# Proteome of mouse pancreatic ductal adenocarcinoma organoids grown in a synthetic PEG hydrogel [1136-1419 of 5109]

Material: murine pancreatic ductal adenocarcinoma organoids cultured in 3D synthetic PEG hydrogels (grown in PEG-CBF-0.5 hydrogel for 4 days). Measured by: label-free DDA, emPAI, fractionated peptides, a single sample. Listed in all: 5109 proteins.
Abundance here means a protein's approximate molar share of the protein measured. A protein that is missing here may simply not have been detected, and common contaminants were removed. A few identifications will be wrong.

1136. Cdc42ep1 – Cdc42 effector protein 1	36 ppm
1137. Tyms – Thymidylate synthase	36 ppm
1138. Timm50 – Mitochondrial import inner membrane translocase subunit TIM50	36 ppm
1139. Glrx3 – Glutaredoxin-3	36 ppm
1140. Hsd17b12 – Very-long-chain 3-oxoacyl-CoA reductase	36 ppm
1141. Rock2 – Rho-associated protein kinase 2	36 ppm
1142. Sec23b – Protein transport protein Sec23B	36 ppm
1143. Dnajb11 – DnaJ homolog subfamily B member 11	36 ppm
1144. Fhl2 – Four and a half LIM domains protein 2	36 ppm
1145. Prkag1 – 5'-AMP-activated protein kinase subunit gamma-1	36 ppm
1146. Hspbp1 – Hsp70-binding protein 1	36 ppm
1147. Rrm1 – Ribonucleoside-diphosphate reductase large subunit	36 ppm
1148. Anln – Anillin	36 ppm
1149. Lman2 – Vesicular integral-membrane protein VIP36	36 ppm
1150. Twf2 – Twinfilin-2	36 ppm
1151. Ythdf3 – YTH domain-containing family protein 3	36 ppm
1152. Acadm – Medium-chain specific acyl-CoA dehydrogenase, mitochondrial	36 ppm
1153. Cdc5l – Cell division cycle 5-like protein	36 ppm
1154. Prkar2a – cAMP-dependent protein kinase type II-alpha regulatory subunit	36 ppm
1155. Ddost – Dolichyl-diphosphooligosaccharide--protein glycosyltransferase 48 kDa subunit	36 ppm
1156. Ptpn1 – Tyrosine-protein phosphatase non-receptor type 1	35 ppm
1157. Cndp2 – Cytosolic non-specific dipeptidase	35 ppm
1158. Dld – Dihydrolipoyl dehydrogenase, mitochondrial	35 ppm
1159. Fscn1 – Fascin	35 ppm
1160. Ap1m2 – AP-1 complex subunit mu-2	35 ppm
1161. Psmd5 – 26S proteasome non-ATPase regulatory subunit 5	35 ppm
1162. Utp18 – U3 small nucleolar RNA-associated protein 18 homolog	35 ppm
1163. Rbmx – RNA-binding motif protein, X chromosome	35 ppm
1164. Smarca5 – SWI/SNF-related matrix-associated actin-dependent regulator of chromatin subfamily A member 5	35 ppm
1165. Ahcyl1 – S-adenosylhomocysteine hydrolase-like protein 1	35 ppm
1166. Tomm70 – Mitochondrial import receptor subunit TOM70	35 ppm
1167. Srp54 – Signal recognition particle subunit SRP54	35 ppm
1168. Hid1 – Protein HID1	35 ppm
1169. Ssrp1 – FACT complex subunit SSRP1	35 ppm
1170. Smc1a – Structural maintenance of chromosomes protein 1A	35 ppm
1171. FAM120A – Constitutive coactivator of PPAR-gamma-like protein 1	34 ppm
1172. Epha2 – Ephrin type-A receptor 2	34 ppm
1173. Hcfc1 – Host cell factor 1	34 ppm
1174. Stx12 – Syntaxin-12	33 ppm
1175. M6pr – Cation-dependent mannose-6-phosphate receptor	33 ppm
1176. Chmp4b – Charged multivesicular body protein 4b	33 ppm
1177. Ube2k – Ubiquitin-conjugating enzyme E2 K	33 ppm
1178. Crk – Adapter molecule crk	33 ppm
1179. Gatd3 – Glutamine amidotransferase-like class 1 domain-containing protein 3, mitochondrial	33 ppm
1180. Utp11 – Probable U3 small nucleolar RNA-associated protein 11	33 ppm
1181. Cgn – Cingulin	33 ppm
1182. Aacs – Acetoacetyl-CoA synthetase	33 ppm
1183. Exosc6 – Exosome complex component MTR3	33 ppm
1184. Agps – Alkyldihydroxyacetonephosphate synthase, peroxisomal	33 ppm
1185. Gls – Glutaminase kidney isoform, mitochondrial	33 ppm
1186. Pgls – 6-phosphogluconolactonase	33 ppm
1187. Hm13 – Signal peptide peptidase	33 ppm
1188. Mettl26 – Methyltransferase-like 26	33 ppm
1189. Vat1 – Synaptic vesicle membrane protein VAT-1 homolog	33 ppm
1190. Cpne3 – Copine-3	33 ppm
1191. Fam32a – Protein FAM32A	33 ppm
1192. Snrnp27 – U4/U6.U5 small nuclear ribonucleoprotein 27 kDa protein	33 ppm
1193. Ube2h – Ubiquitin-conjugating enzyme E2 H	33 ppm
1194. Bud31 – Protein BUD31 homolog	33 ppm
1195. Tspan31 – Tetraspanin-31	33 ppm
1196. Pdxk – Pyridoxal kinase	33 ppm
1197. Chchd4 – Mitochondrial intermembrane space import and assembly protein 40	33 ppm
1198. Vps26b – Vacuolar protein sorting-associated protein 26B	33 ppm
1199. Pycr1 – Pyrroline-5-carboxylate reductase 1, mitochondrial	33 ppm
1200. Srsf10 – Serine/arginine-rich splicing factor 10	33 ppm
1201. Adrm1 – Proteasomal ubiquitin receptor ADRM1	33 ppm
1202. Ube2m – NEDD8-conjugating enzyme Ubc12	33 ppm
1203. Abce1 – ATP-binding cassette sub-family E member 1	33 ppm
1204. Acsl5 – Long-chain-fatty-acid--CoA ligase 5	33 ppm
1205. Plaur – Urokinase plasminogen activator surface receptor	33 ppm
1206. Pole4 – DNA polymerase epsilon subunit 4	33 ppm
1207. Rab32 – Ras-related protein Rab-32	33 ppm
1208. Srsf5 – Serine/arginine-rich splicing factor 5	33 ppm
1209. Nqo2 – Ribosyldihydronicotinamide dehydrogenase [quinone]	33 ppm
1210. Mesd – LRP chaperone MESD	33 ppm
1211. Gnl2 – Nucleolar GTP-binding protein 2	33 ppm
1212. Gmppb – Mannose-1-phosphate guanylyltransferase catalytic subunit beta	33 ppm
1213. Tbcb – Tubulin-folding cofactor B	33 ppm
1214. Picalm – Phosphatidylinositol-binding clathrin assembly protein	33 ppm
1215. Pdxdc1 – Pyridoxal-dependent decarboxylase domain-containing protein 1	33 ppm
1216. Hadhb – Trifunctional enzyme subunit beta, mitochondrial	33 ppm
1217. Syap1 – Synapse-associated protein 1	33 ppm
1218. Nifk – MKI67 FHA domain-interacting nucleolar phosphoprotein	33 ppm
1219. Ppme1 – Protein phosphatase methylesterase 1	33 ppm
1220. Drg1 – Developmentally-regulated GTP-binding protein 1	33 ppm
1221. Vim – Vimentin	33 ppm
1222. Snx2 – Sorting nexin-2	33 ppm
1223. Sfxn1 – Sideroflexin-1	33 ppm
1224. Mrpl57 – Large ribosomal subunit protein mL63	33 ppm
1225. Ppp2r2a – Serine/threonine-protein phosphatase 2A 55 kDa regulatory subunit B alpha isoform	33 ppm
1226. Gsta3 – Glutathione S-transferase A3	33 ppm
1227. Matr3 – Matrin-3	33 ppm
1228. Gss – Glutathione synthetase	33 ppm
1229. Elp3 – Elongator complex protein 3	33 ppm
1230. Ero1a – ERO1-like protein alpha	33 ppm
1231. Rbm39 – RNA-binding protein 39	33 ppm
1232. Rela – Transcription factor p65	33 ppm
1233. Trip13 – Pachytene checkpoint protein 2 homolog	33 ppm
1234. Rad21 – Double-strand-break repair protein rad21 homolog	33 ppm
1235. Olfm4 – Olfactomedin-4	33 ppm
1236. Ebp – 3-beta-hydroxysteroid-Delta(8),Delta(7)-isomerase	33 ppm
1237. Romo1 – Reactive oxygen species modulator 1	33 ppm
1238. Csnk1d – Casein kinase I isoform delta	33 ppm
1239. Celf1 – CUGBP Elav-like family member 1	33 ppm
1240. Btf3 – Transcription factor BTF3	33 ppm
1241. Nt5c – 5'(3')-deoxyribonucleotidase, cytosolic type	33 ppm
1242. Rspo1 – R-spondin-1	33 ppm
1243. Mcts1 – Malignant T-cell-amplified sequence 1	33 ppm
1244. Vps25 – Vacuolar protein-sorting-associated protein 25	33 ppm
1245. Txndc12 – Thioredoxin domain-containing protein 12	33 ppm
1246. Rida – 2-iminobutanoate/2-iminopropanoate deaminase	33 ppm
1247. Prr15l – Proline-rich protein 15-like protein	33 ppm
1248. Ier3ip1 – Immediate early response 3-interacting protein 1	33 ppm
1249. C1qbp – Complement component 1 Q subcomponent-binding protein, mitochondrial	33 ppm
1250. Ndufa13 – NADH dehydrogenase [ubiquinone] 1 alpha subcomplex subunit 13	33 ppm
1251. Rpa3 – Replication protein A 14 kDa subunit	33 ppm
1252. Txndc17 – Thioredoxin domain-containing protein 17	33 ppm
1253. Atox1 – Copper transport protein ATOX1	33 ppm
1254. Rpl22l1 – Ribosomal protein eL22-like 1	33 ppm
1255. Atp5mf – ATP synthase F(0) complex subunit f, mitochondrial	33 ppm
1256. Q91V76 – Ester hydrolase C11orf54 homolog	33 ppm
1257. Snap29 – Synaptosomal-associated protein 29	33 ppm
1258. Dhrs7b – Dehydrogenase/reductase SDR family member 7B	33 ppm
1259. Dek – Protein DEK	33 ppm
1260. Prpf8 – Pre-mRNA-processing-splicing factor 8	33 ppm
1261. Chd4 – Chromodomain-helicase-DNA-binding protein 4	33 ppm
1262. Tpr – Nucleoprotein TPR	33 ppm
1263. Polr2b – DNA-directed RNA polymerase II subunit RPB2	33 ppm
1264. Itga3 – Integrin alpha-3	32 ppm
1265. Rbm28 – RNA-binding protein 28	32 ppm
1266. Atad3a – ATPase family AAA domain-containing protein 3A	32 ppm
1267. Gtpbp4 – GTP-binding protein 4	32 ppm
1268. Cdh1 – Cadherin-1	32 ppm
1269. Lrrc47 – Leucine-rich repeat-containing protein 47	32 ppm
1270. Cand1 – Cullin-associated NEDD8-dissociated protein 1	32 ppm
1271. Cep55 – Centrosomal protein of 55 kDa	32 ppm
1272. Snrnp200 – U5 small nuclear ribonucleoprotein 200 kDa helicase	32 ppm
1273. Dis3 – Exosome complex exonuclease RRP44	32 ppm
1274. Timm44 – Mitochondrial import inner membrane translocase subunit TIM44	32 ppm
1275. Shmt1 – Serine hydroxymethyltransferase, cytosolic	32 ppm
1276. Maoa – Amine oxidase [flavin-containing] A	32 ppm
1277. Tjp1 – Tight junction protein 1	32 ppm
1278. Ppp3ca – Protein phosphatase 3 catalytic subunit alpha	31 ppm
1279. Stk3 – Serine/threonine-protein kinase 3	31 ppm
1280. Cyp2s1 – Cytochrome P450 2S1	31 ppm
1281. Rexo4 – RNA exonuclease 4	31 ppm
1282. Erp44 – Endoplasmic reticulum resident protein 44	31 ppm
1283. Kpna1 – Importin subunit alpha-5	31 ppm
1284. Rfc2 – Replication factor C subunit 2	31 ppm
1285. Mrps22 – Small ribosomal subunit protein mS22	31 ppm
1286. Cyrib – CYFIP-related Rac1 interactor B	31 ppm
1287. Pak1ip1 – p21-activated protein kinase-interacting protein 1	31 ppm
1288. Kpna3 – Importin subunit alpha-4	31 ppm
1289. Csnk1a1 – Casein kinase I isoform alpha	31 ppm
1290. Pwp1 – Periodic tryptophan protein 1 homolog	31 ppm
1291. Mapk14 – Mitogen-activated protein kinase 14	31 ppm
1292. Nop2 – 28S rRNA (cytosine-C(5))-methyltransferase	31 ppm
1293. Nmral1 – NmrA-like family domain-containing protein 1	31 ppm
1294. Actl6a – Actin-like protein 6A	31 ppm
1295. Phax – Phosphorylated adapter RNA export protein	31 ppm
1296. Osgep – tRNA N6-adenosine threonylcarbamoyltransferase	31 ppm
1297. Luc7l3 – Luc7-like protein 3	31 ppm
1298. Capn2 – Calpain-2 catalytic subunit	31 ppm
1299. Crkl – Crk-like protein	30 ppm
1300. Naxd – ATP-dependent (S)-NAD(P)H-hydrate dehydratase	30 ppm
1301. Agfg1 – Arf-GAP domain and FG repeat-containing protein 1	30 ppm
1302. Abhd6 – Monoacylglycerol lipase ABHD6	30 ppm
1303. Morf4l2 – Mortality factor 4-like protein 2	30 ppm
1304. Dnajc9 – DnaJ homolog subfamily C member 9	30 ppm
1305. Utp3 – Something about silencing protein 10	30 ppm
1306. Cavin1 – Caveolae-associated protein 1	30 ppm
1307. Purb – Transcriptional regulator protein Pur-beta	30 ppm
1308. Myef2 – Myelin expression factor 2	30 ppm
1309. Supt5h – Transcription elongation factor SPT5	30 ppm
1310. Ttll12 – Tubulin--tyrosine ligase-like protein 12	30 ppm
1311. Creld2 – Protein disulfide isomerase Creld2	30 ppm
1312. Ebna1bp2 – Probable rRNA-processing protein EBP2	30 ppm
1313. Xrn2 – 5'-3' exoribonuclease 2	30 ppm
1314. Eps8l3 – Epidermal growth factor receptor kinase substrate 8-like protein 3	30 ppm
1315. Nudcd1 – NudC domain-containing protein 1	30 ppm
1316. Uba2 – SUMO-activating enzyme subunit 2	30 ppm
1317. Msh2 – DNA mismatch repair protein Msh2	30 ppm
1318. Pafah1b3 – Platelet-activating factor acetylhydrolase IB subunit alpha1	30 ppm
1319. Efhd2 – EF-hand domain-containing protein D2	30 ppm
1320. Pura – Transcriptional activator protein Pur-alpha	30 ppm
1321. Gstm5 – Glutathione S-transferase Mu 5	30 ppm
1322. Slc16a1 – Monocarboxylate transporter 1	30 ppm
1323. Mta2 – Metastasis-associated protein MTA2	30 ppm
1324. Copg1 – Coatomer subunit gamma-1	30 ppm
1325. Casp8 – Caspase-8	30 ppm
1326. Prpf6 – Pre-mRNA-processing factor 6	30 ppm
1327. Cluh – Clustered mitochondria protein homolog	30 ppm
1328. Parp1 – Poly [ADP-ribose] polymerase 1	30 ppm
1329. Polr1c – DNA-directed RNA polymerases I and III subunit RPAC1	30 ppm
1330. Lbr – Delta(14)-sterol reductase LBR	30 ppm
1331. Ik – Protein Red	30 ppm
1332. Eef1e1 – Eukaryotic translation elongation factor 1 epsilon-1	30 ppm
1333. Mrpl13 – Large ribosomal subunit protein uL13m	30 ppm
1334. Dctn3 – Dynactin subunit 3	30 ppm
1335. Sf3a2 – Splicing factor 3A subunit 2	30 ppm
1336. G3bp2 – Ras GTPase-activating protein-binding protein 2	30 ppm
1337. Clpp – ATP-dependent Clp protease proteolytic subunit, mitochondrial	30 ppm
1338. Spint2 – Kunitz-type protease inhibitor 2	30 ppm
1339. Rab21 – Ras-related protein Rab-21	30 ppm
1340. Nfu1 – NFU1 iron-sulfur cluster scaffold homolog, mitochondrial	30 ppm
1341. Itm2b – Integral membrane protein 2B	30 ppm
1342. Thrap3 – Thyroid hormone receptor-associated protein 3	30 ppm
1343. Pepd – Xaa-Pro dipeptidase	30 ppm
1344. Pspc1 – Paraspeckle component 1	30 ppm
1345. Ilk – Scaffold protein ILK	30 ppm
1346. Aldh1a7 – Aldehyde dehydrogenase, cytosolic 1	30 ppm
1347. Mrps27 – Small ribosomal subunit protein mS27	30 ppm
1348. Dnajc10 – DnaJ homolog subfamily C member 10	29 ppm
1349. Septin9 – Septin-9	29 ppm
1350. Psmb6 – Proteasome subunit beta type-6	29 ppm
1351. Nsa2 – Ribosome biogenesis protein NSA2 homolog	29 ppm
1352. Oard1 – ADP-ribose glycohydrolase OARD1	29 ppm
1353. Cybc1 – Cytochrome b-245 chaperone 1	29 ppm
1354. Septin6 – Septin-6	29 ppm
1355. Pgm2 – Phosphopentomutase	29 ppm
1356. Prpf31 – U4/U6 small nuclear ribonucleoprotein Prp31	29 ppm
1357. Iscu – Iron-sulfur cluster assembly enzyme ISCU	29 ppm
1358. Emc8 – ER membrane protein complex subunit 8	29 ppm
1359. Mrpl43 – Large ribosomal subunit protein mL43	29 ppm
1360. Safb – Scaffold attachment factor B1	29 ppm
1361. Cd82 – CD82 antigen	29 ppm
1362. Tor1aip2 – Torsin-1A-interacting protein 2	29 ppm
1363. Eif2b4 – Translation initiation factor eIF2B subunit delta	29 ppm
1364. Rfc4 – Replication factor C subunit 4	29 ppm
1365. Plaa – Phospholipase A-2-activating protein	29 ppm
1366. Ncaph – Condensin complex subunit 2	29 ppm
1367. Fermt1 – Fermitin family homolog 1	29 ppm
1368. Klc1 – Kinesin light chain 1	29 ppm
1369. Uap1 – UDP-N-acetylhexosamine pyrophosphorylase	29 ppm
1370. Ap2a1 – AP-2 complex subunit alpha-1	29 ppm
1371. Prpsap1 – Phosphoribosyl pyrophosphate synthase-associated protein 1	29 ppm
1372. Mapkapk2 – MAP kinase-activated protein kinase 2	29 ppm
1373. Fen1 – Flap endonuclease 1	29 ppm
1374. Stub1 – E3 ubiquitin-protein ligase CHIP	29 ppm
1375. Gnaq – Guanine nucleotide-binding protein G(q) subunit alpha	29 ppm
1376. Gsk3b – Glycogen synthase kinase-3 beta	29 ppm
1377. Eif3h – Eukaryotic translation initiation factor 3 subunit H	29 ppm
1378. Ccn2 – CCN family member 2	29 ppm
1379. Nt5c3a – Cytosolic 5'-nucleotidase 3A	29 ppm
1380. Diaph1 – Protein diaphanous homolog 1	29 ppm
1381. Txlna – Alpha-taxilin	29 ppm
1382. Trip10 – Cdc42-interacting protein 4	29 ppm
1383. Cdc73 – Parafibromin	29 ppm
1384. Paox – Peroxisomal N(1)-acetyl-spermine/spermidine oxidase	29 ppm
1385. Epb41l2 – Band 4.1-like protein 2	29 ppm
1386. Pqbp1 – Polyglutamine-binding protein 1	29 ppm
1387. Prkaa1 – 5'-AMP-activated protein kinase catalytic subunit alpha-1	29 ppm
1388. Pitrm1 – Presequence protease, mitochondrial	29 ppm
1389. Polr2g – DNA-directed RNA polymerase II subunit RPB7	29 ppm
1390. Ppa2 – Inorganic pyrophosphatase 2, mitochondrial	29 ppm
1391. Acot7 – Cytosolic acyl coenzyme A thioester hydrolase	29 ppm
1392. Jund – Transcription factor JunD	29 ppm
1393. Ncbp2 – Nuclear cap-binding protein subunit 2	29 ppm
1394. Sra1 – Steroid receptor RNA activator 1	29 ppm
1395. Exosc4 – Exosome complex component RRP41	29 ppm
1396. Mthfd2 – Bifunctional methylenetetrahydrofolate dehydrogenase/cyclohydrolase, mitochondrial	29 ppm
1397. Hspa14 – Heat shock 70 kDa protein 14	29 ppm
1398. Ociad2 – OCIA domain-containing protein 2	29 ppm
1399. Tmx1 – Thioredoxin-related transmembrane protein 1	29 ppm
1400. Myo1d – Unconventional myosin-Id	28 ppm
1401. Baiap2 – BAR/IMD domain-containing adapter protein 2	28 ppm
1402. Sec23a – Protein transport protein Sec23A	28 ppm
1403. Slc12a2 – Solute carrier family 12 member 2	28 ppm
1404. Ppp5c – Serine/threonine-protein phosphatase 5	28 ppm
1405. Hgs – Hepatocyte growth factor-regulated tyrosine kinase substrate	28 ppm
1406. Tcerg1 – Transcription elongation regulator 1	28 ppm
1407. Gale – UDP-glucose 4-epimerase	28 ppm
1408. Slc1a4 – Neutral amino acid transporter A	28 ppm
1409. Ublcp1 – Ubiquitin-like domain-containing CTD phosphatase 1	28 ppm
1410. Mlec – Malectin	28 ppm
1411. Lss – Lanosterol synthase	28 ppm
1412. Acsl4 – Long-chain-fatty-acid--CoA ligase 4	28 ppm
1413. Polr1g – DNA-directed RNA polymerase I subunit RPA34	28 ppm
1414. Bop1 – Ribosome biogenesis protein BOP1	28 ppm
1415. Srprb – Signal recognition particle receptor subunit beta	28 ppm
1416. Bag6 – Large proline-rich protein BAG6	28 ppm
1417. Gcn1 – Stalled ribosome sensor GCN1	28 ppm
1418. Golga5 – Golgin subfamily A member 5	28 ppm
1419. Pdia5 – Protein disulfide-isomerase A5	28 ppm